== SMARCE1, SWI/SNF-related matrix-associated actin-dependent regulator of chromatin subfamily E member 1 in Homo sapiens [Q969G3] (entries 1 to 263 of 789) ==

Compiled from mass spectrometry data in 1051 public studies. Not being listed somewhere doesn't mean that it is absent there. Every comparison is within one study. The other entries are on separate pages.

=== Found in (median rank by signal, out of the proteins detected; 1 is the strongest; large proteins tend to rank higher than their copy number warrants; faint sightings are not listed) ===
• iPSC-derived neural cells  #780 of 8300 (1 study)
• neural progenitor cells  #660 of 5700 (5 studies, 650 to 1400)
• double-positive cells  #670 of 5800 (1 study)
• neural stem cells  #810 of 8400 (2 studies, 750 to 870)
• T-ALL cells  #630 of 4800 (2 studies, 460 to 800)
• iPSC-derived midbrain progenitor cells  #740 of 6700 (1 study)
• NALM-6 cells  #870 of 8100 (1 study)
• NBL-S cells  #610 of 3900 (1 study)
• neurons  #740 of 5800 (1 study)
• SEM cells  #930 of 8100 (1 study)
• peripheral blood AML blasts  #770 of 5500 (1 study)
• acute myeloid leukemia cells  #680 of 4300 (1 study)
• TT cells  #940 of 8100 (1 study)
• Mast97 cells  #1000 of 8700 (1 study)
• MD55A3 cells  #940 of 7700 (1 study)
• CD34+ hematopoietic stem/progenitor cells  #900 of 7000 (1 study)
• KBM-7 cells  #960 of 7500 (1 study)
• MAST109 cells  #1000 of 8700 (1 study)
• stem cell-derived cerebral organoids  #830 of 5600 (1 study)
• VCaP cells  #900 of 6300 (2 studies, 810 to 990)
• K029A cells  #930 of 6600 (1 study)
• NLF cells  #680 of 3600 (1 study)
• Calu-3 cells  #1000 of 7400 (2 studies, 880 to 1100)
• Ewing sarcoma xenograft tumors (Homo sapiens with Mus musculus)  #870 of 5600 (1 study)
• ventricular zone  #600 of 2600 (1 study)
• OPM-2 cells  #1100 of 8100 (1 study)
• TIG-3 cells  #1000 of 6700 (1 study)
• LP-1 cells  #1100 of 8100 (1 study)
• hESC-derived organoids  #1100 of 7200 (1 study)
• JJN-3 cells  #1100 of 8400 (1 study)
• RC-K8 cells  #1100 of 7800 (1 study)
• SaOS-2 cells  #1100 of 7000 (1 study)
• AML cells  #980 of 5800 (4 studies, 820 to 3200)
• SH-SY5Y cells  #1100 of 7100 (16 studies, middle half 940 to 1500)
• KCNR cells  #1200 of 8700 (1 study)
• MEL202 R625G-DEG cells  #1200 of 7900 (1 study)
• KARPAS-45 cells  #760 of 3400 (1 study)
• VL-17A cells  #1000 of 6100 (1 study)
• embryonic stem cells  #1100 of 7100 (6 studies, 540 to 2200)
• ERα-CALUX cells  #910 of 4700 (1 study)
• medulloblastoma  #1200 of 7700 (2 studies, 1100 to 1200)
• thymus  #740 of 3100 (1 study)
• KMS-34 cells  #920 of 4700 (1 study)
• medulloblastoma tumor  #1200 of 8300 (1 study)
• neural retina  #400 of 810 (1 study)
• peripheral blood leukemia cells  #1100 of 5600 (3 studies, 800 to 1100)
• cortical plate  #720 of 2600 (1 study)
• KYSE-270 cells  #1300 of 8300 (1 study)
• B-ALL cells  #610 of 1800 (1 study)
• SK-N-BE(2) cells (Homo sapiens with Human alphaherpesvirus 3)  #1100 of 5600 (1 study)
• P12-ICHIKAWA cells  #830 of 3300 (1 study)
• telencephalic organoids  #1100 of 5900 (1 study)
• LS180 cells  #1500 of 11000 (1 study)
• hematopoietic stem cells  #870 of 3500 (1 study)
• mobilized peripheral blood CD34+ cells  #1400 of 8300 (1 study)
• NCI-H929 cells  #1400 of 8500 (1 study)
• H460 cells  #1200 of 6500 (1 study)
• ALL-SIL cells  #860 of 3300 (1 study)
• RS4;11 cells  #1100 of 5800 (1 study)
• iPSC-derived podocytes  #880 of 3400 (1 study)
• SK-N-BE(2)-C cells  #1000 of 4700 (1 study)
• RH36 cells  #990 of 4300 (1 study)
• cerebral organoids  #1100 of 5400 (9 studies, middle half 700 to 1900)
• PEER cells  #880 of 3400 (1 study)
• LOUCY cells  #920 of 3600 (1 study)
• induced pluripotent stem cells  #1300 of 7200 (19 studies, middle half 1000 to 1600)
• CD34+ bone marrow cells  #980 of 4100 (1 study)
• leukemic stem/progenitor cells  #1400 of 7800 (1 study)
• TEX cells  #1300 of 6800 (1 study)
• iPSC-derived cardiomyocytes  #1200 of 6100 (6 studies, 820 to 2800)
• WaGa cells (Homo sapiens with Merkel cell polyomavirus)  #1000 of 4200 (1 study)
• N/TERT-1 keratinocytes  #1300 of 6900 (1 study)
• IMR-90 cells  #1400 of 7500 (1 study)
• embryoid bodies  #1400 of 7200 (1 study)
• kidney organoids  #990 of 3800 (2 studies, 930 to 1000)
• SU.86.86 cells  #1400 of 7900 (1 study)
• Calu-3 cells (Homo sapiens with Severe acute respiratory syndrome coronavirus 2)  #1400 of 7400 (3 studies, 1200 to 1900)
• brainstem organoids  #900 of 3000 (1 study)
• placental villi (Homo sapiens with Zika virus)  #930 of 3200 (1 study)
• iPSC-derived cardiac cells  #1400 of 6800 (1 study)
• cultured cancer cells  #1500 of 8300 (1 study)
• B cells  #1100 of 4400 (2 studies)
• RD cells (Homo sapiens with Enterovirus A71)  #850 of 2600 (1 study)
• giant cell tumor of bone cells  #1400 of 7000 (1 study)
• differentiated neural progenitor cells  #1300 of 5900 (1 study)
• CCRF-CEM cells  #1000 of 3600 (1 study)
• HPB-ALL cells  #960 of 3200 (1 study)
• PeTa cells  #1000 of 3700 (1 study)
• skin-derived mast cells  #1100 of 4100 (1 study)
• EOL-1 cells  #1300 of 5900 (1 study)
• NCI-H23 cells  #1300 of 5400 (2 studies, 1200 to 1300)
• NT2 cells  #1300 of 6100 (2 studies, 510 to 2200)
• Jurkat cells  #1300 of 5900 (18 studies, middle half 1000 to 1500)
• CD8+ CAR-T cells  #1400 of 6400 (1 study)
• HCT-15 cells  #1300 of 5900 (2 studies, 400 to 2300)
• HBLAK cells  #860 of 2400 (1 study)
• peripheral blood leukocytes  #1100 of 4100 (1 study)
• HUVEC-CS cells  #1400 of 5900 (1 study)
• Merkel cell carcinoma xenograft tumor (Homo sapiens with Mus musculus)  #1800 of 11000 (1 study)
• 1321N1 cells  #1800 of 11000 (1 study)
• H1688 cells  #830 of 2200 (1 study)
• H9 embryonic stem cells  #1200 of 4600 (1 study)
• HMy2.C1R cells  #1600 of 7700 (1 study)
• ME-1 cells  #1400 of 5800 (1 study)
• iPSC-derived neuronal cells  #1600 of 7600 (1 study)
• HSB-2 cells  #1000 of 3300 (1 study)
• NCI-H1568 cells  #1500 of 7200 (1 study)
• CD4+ T cells  #1600 of 7700 (3 studies, 1500 to 2300)
• COR-L24 cells  #1700 of 8500 (1 study)
• SK-N-SH cells  #1000 of 3300 (1 study)
• HSMM-C3 cells  #1200 of 4100 (1 study)
• H441 cells  #1600 of 7600 (3 studies, 810 to 2700)
• THP-1 cells  #1200 of 4600 (18 studies, middle half 980 to 1500)
• iPS cells  #1100 of 3400 (5 studies, 650 to 2500)
• lymphoblastoid cells  #1100 of 3600 (2 studies, 980 to 1200)
• Patu-T cells  #970 of 2800 (1 study)
• U1 cells (Homo sapiens with Human immunodeficiency virus 1)  #1500 of 6400 (1 study)
• LM2 cells  #1600 of 7400 (1 study)
• metastatic pancreatic ductal adenocarcinoma tumor  #1500 of 7000 (1 study)
• luminal progenitor cells  #1400 of 5800 (1 study)
• Hs 578T cells  #1400 of 5600 (2 studies, 1300 to 1500)
• SK-N-SH cells (Homo sapiens with Japanese encephalitis virus)  #1100 of 3200 (1 study)
• JeKo-1 cells  #1400 of 5500 (1 study)
• SK-N-SH cells (Homo sapiens with West Nile virus)  #1100 of 3200 (1 study)
• Ewing sarcoma cells  #1600 of 7300 (1 study)
• UT-7 cells  #1400 of 5900 (1 study)
• MOLT-4 cells  #1400 of 5600 (2 studies, 1200 to 1700)
• 451Lu cells  #1200 of 4000 (1 study)
• MCF7-TR cells  #680 of 1300 (1 study)
• SUP-T1 cells  #990 of 2700 (2 studies, 910 to 1100)
• A375R cells  #1400 of 5600 (1 study)
• pluripotent stem cell-derived neurons  #1200 of 4100 (1 study)
• K562 cells  #1500 of 5900 (23 studies, middle half 1200 to 1900)
• GP2d cells  #1500 of 6200 (1 study)
• induced neurons  #1600 of 6700 (4 studies, 480 to 2400)
• peripheral blood mononuclear cells  #1500 of 5900 (5 studies, 1300 to 2100)
• RPMI-8226 cells  #1500 of 6200 (2 studies, 1300 to 1800)
• EBC-1 cells  #1400 of 5000 (2 studies, 1200 to 1500)
• NT2-D1 cells  #1300 of 4800 (1 study)
• MOLT-16 cells  #1100 of 3400 (1 study)
• Huh7 cells (Homo sapiens with SARS coronavirus)  #1600 of 6500 (1 study)
• neural stem cell spheroids  #1000 of 2600 (1 study)
• PNT1A cells  #1400 of 5300 (1 study)
• naive pluripotent stem cells  #1300 of 4300 (1 study)
• RD cells  #1700 of 7700 (2 studies, 1200 to 2300)
• SK-N-SH cells (Homo sapiens with Severe acute respiratory syndrome coronavirus 2)  #1300 of 4600 (1 study)
• IMR-32 cells  #1100 of 3200 (1 study)
• Flp-In T-REx 293 cells  #1800 of 8300 (1 study)
• 1BR3-hTERT cells  #1700 of 7400 (1 study)
• PLB-985 cells  #1500 of 5900 (1 study)
• LUHMES cells  #1400 of 4700 (2 studies, 1200 to 1600)
• SU-DIPGXIII cells  #1000 of 2600 (1 study)
• HEL92.1.7 cells  #1500 of 5800 (1 study)
• MM.1S cells  #1500 of 5600 (8 studies, middle half 1400 to 1600)
• colon cancer cells  #1600 of 6100 (1 study)
• MO3.13 cells  #890 of 2000 (1 study)
• placental villi  #1100 of 3200 (1 study)
• MM6 cells  #1600 of 5900 (1 study)
• memory T cells  #1500 of 5500 (1 study)
• BeWo b30 cells  #1300 of 4000 (1 study)
• BE(2)-C cells  #1500 of 5400 (2 studies, 1400 to 1600)
• SW620 cells  #1600 of 6500 (5 studies, 1400 to 2100)
• OCI cells  #1100 of 2900 (1 study)
• OMM2.3 cells  #1200 of 3300 (1 study)
• prostate cancer cells  #1900 of 8400 (2 studies, 1400 to 2300)
• naive B cells  #1200 of 3300 (2 studies, 1000 to 1300)
• KG-1 cells  #1600 of 6000 (1 study)
• CD4+ CAR-T cells  #1500 of 5100 (1 study)
• naive T cells  #1500 of 5400 (1 study)
• T-REx-293 cells  #1700 of 7100 (2 studies, 1700 to 1800)
• SD-1 cells  #1600 of 5700 (1 study)
• HFFF-TERT fibroblasts (Homo sapiens with Human betaherpesvirus 5)  #1700 of 7000 (2 studies, 1600 to 1900)
• SK-MEL-239 cells  #1400 of 4700 (1 study)
• testis  #1600 of 5700 (1 study)
• SCC13 cells  #1400 of 4400 (1 study)
• lentoid bodies  #1900 of 8700 (1 study)
• LPS141 cells  #1700 of 6600 (1 study)
• PANC-1 and stellate cell co-culture  #980 of 2200 (1 study)
• 22Rv1 cells  #1500 of 5100 (8 studies, middle half 1200 to 1700)
• Mono-Mac-6 cells  #1600 of 6000 (1 study)
• BxPC-3 cells  #1200 of 3400 (2 studies)
• H1299 cells  #1800 of 7300 (3 studies, 1800 to 2800)
• OCI-Ly1 cells  #1900 of 7900 (1 study)
• pancreatic duct-like organoids  #1500 of 5200 (2 studies, 1100 to 1900)
• stem cell-derived islets  #1500 of 4700 (1 study)
• HL-60 cells  #1500 of 5300 (5 studies, 1200 to 3300)
• HAP1 cells  #1800 of 7000 (12 studies, middle half 1400 to 2300)
• NB4 cells  #1500 of 4900 (2 studies, 1400 to 1600)
• osteosarcoma cells  #1800 of 7100 (1 study)
• UM-UC-3 cells  #1400 of 4100 (2 studies, 1100 to 1600)
• trophectoderm-like cells  #2000 of 8600 (1 study)
• SeAx cells  #1300 of 3500 (1 study)
• HMC3 cells  #1900 of 8100 (2 studies, 490 to 3400)
• OCI-AML2 cells  #1400 of 4400 (2 studies, 1300 to 1600)
• HLE-B3 cells  #1500 of 4600 (1 study)
• OCI-AML5 cells  #1700 of 5900 (1 study)
• EA.hy926 cells  #1900 of 7900 (2 studies, 1900 to 2000)
• umbilical cord blood  #1000 of 2200 (1 study)
• frontal lobe  #1200 of 3000 (1 study)
• cervical squamous cell carcinoma cells  #1800 of 6300 (1 study)
• PL-21 cells  #1700 of 5700 (1 study)
• SKM-1 cells  #1700 of 6000 (1 study)
• skin tumor  #1800 of 6500 (1 study)
• intrahepatic cholangiocarcinoma cell lines  #1100 of 2700 (1 study)
• SNU-C5 cells (Homo sapiens with Escherichia coli)  #2100 of 9100 (1 study)
• MelJuSo cells  #1600 of 5000 (2 studies, 1400 to 1800)
• SK-N-BE(2) cells  #1800 of 6600 (2 studies, 950 to 2600)
• SK-MEL-2 cells  #1800 of 6600 (1 study)
• SK-MEL-147 cells  #2000 of 8000 (1 study)
• mammary xenograft tumor (Homo sapiens with Mus musculus)  #2000 of 8100 (1 study)
• chronic lymphocytic leukemia cells  #1400 of 3800 (3 studies, 1200 to 1600)
• KG-1a cells  #1700 of 6000 (1 study)
• NCM460 cells  #820 of 1300 (1 study)
• MOLM-13 cells  #1600 of 4800 (4 studies, 1200 to 2500)
• HEK293T cells  #1700 of 5600 (40 studies, middle half 1400 to 2100)
• U2OS cells  #1600 of 4800 (20 studies, middle half 1200 to 1800)
• U937 cells  #1700 of 5400 (6 studies, 1200 to 1800)
• retinal pigment epithelium  #1900 of 7100 (1 study)
• ML-2 cells  #1700 of 5800 (1 study)
• pluripotent stem cells  #1700 of 5600 (1 study)
• OMM2.5 cells  #1300 of 3400 (1 study)
• fibroblasts  #2000 of 7300 (3 studies, 1400 to 2900)
• HCT116 cells  #1700 of 5400 (31 studies, middle half 1400 to 1800)
• cardiac organoids  #1700 of 5200 (2 studies, 1600 to 1700)
• HSC-6 cells  #1300 of 3200 (1 study)
• SNU-C5 cells  #2000 of 8000 (1 study)
• HEK293 Flp-In cells  #2100 of 8400 (1 study)
• cortical organoids  #1600 of 4900 (4 studies, 1100 to 2000)
• HEK293T cells (Homo sapiens with Severe acute respiratory syndrome coronavirus 2)  #1700 of 5200 (1 study)
• SIG-M5 cells  #1800 of 5800 (1 study)
• AC16 cells  #1900 of 6500 (2 studies, 1600 to 2100)
• HEK293 cells  #1800 of 6000 (44 studies, middle half 1500 to 2100)
• A431 cells  #2100 of 7900 (3 studies, 980 to 2300)
• gastric cancer cell lines  #2000 of 7500 (1 study)
• fibroblasts (Homo sapiens with Murine respirovirus)  #2000 of 7300 (1 study)
• SET-2 cells  #1800 of 5900 (1 study)
• melanoma tumor  #1200 of 2700 (1 study)
• BLM cells  #2000 of 7700 (1 study)
• WM239A cells  #2000 of 7200 (1 study)
• LNCaP cells  #1800 of 6100 (6 studies, 940 to 4600)
• 92-1 cells  #1300 of 2900 (1 study)
• NB1 cells  #2100 of 8300 (2 studies, 1600 to 2700)
• MV4-11 cells  #1900 of 6300 (6 studies, 1200 to 2500)
• colorectal cancer organoids  #1900 of 6200 (3 studies, 1400 to 3600)
• iPSC-derived cardiomyocyte differentiation culture  #1600 of 4400 (1 study)
• Kasumi-1 cells  #1500 of 4200 (3 studies, 880 to 1600)
• 293T cells  #1700 of 5400 (2 studies, 1300 to 2200)
• Ramos cells  #1800 of 5500 (4 studies, 1600 to 1900)
• BT40 cells  #1600 of 4600 (1 study)
• ARPE-19 cells  #1900 of 6600 (2 studies, 1700 to 2200)
• Flp-In 293 cells  #2100 of 7700 (1 study)
• DAOY cells  #1800 of 5900 (2 studies, 1200 to 2400)
• pancreatic neuroendocrine neoplasm  #2000 of 7000 (1 study)
• pancreatic stroma  #1100 of 2000 (1 study)
• cortical neurons  #1100 of 2200 (1 study)
• AMO-1 cells  #1500 of 3900 (2 studies, 1400 to 1700)
• OCI-AML3 cells  #1600 of 4100 (3 studies, 1500 to 1800)
• A375 cells  #1900 of 6000 (13 studies, middle half 1400 to 1900)
• astrocytes (Homo sapiens with Human immunodeficiency virus 1 with Severe acute respiratory syndrome coronavirus 2)  #1800 of 5600 (1 study)
• QBI-293 cells  #2000 of 7000 (1 study)
• foreskin fibroblasts  #2100 of 7200 (1 study)
• A549-hACE2 cells (Homo sapiens with Severe acute respiratory syndrome coronavirus 2)  #2000 of 6700 (1 study)
• 1411H cells  #1100 of 2100 (1 study)